Equus caballus Angiotensinogen (AGT)

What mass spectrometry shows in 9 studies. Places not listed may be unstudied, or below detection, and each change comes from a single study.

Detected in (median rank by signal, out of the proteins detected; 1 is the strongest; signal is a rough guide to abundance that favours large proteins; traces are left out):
• common digital extensor tendon; rank 200 of 3800 (1 study)
• deep digital flexor tendon; rank 220 of 3900 (1 study)
• superficial digital flexor tendon; rank 290 of 4600 (1 study)
• blood plasma; rank 50 of 130 (1 study)
• peritoneal fluid; rank 54 of 100 (1 study)
• articular cartilage; rank 380 of 3000 (1 study)
• right atrium; rank 570 of 3900 (2 studies, 440 to 700)
• right ventricle; rank 720 of 4600 (1 study)
• left ventricle; rank 830 of 3600 (2 studies, 730 to 930)
• left atrium; rank 780 of 3100 (3 studies, 450 to 850)
• endometrium; rank 1100 of 2000 (1 study)

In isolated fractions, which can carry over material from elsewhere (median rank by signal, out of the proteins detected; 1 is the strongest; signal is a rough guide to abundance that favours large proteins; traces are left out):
• blood plasma, depleted of abundant proteins; rank 43 of 930 (1 study)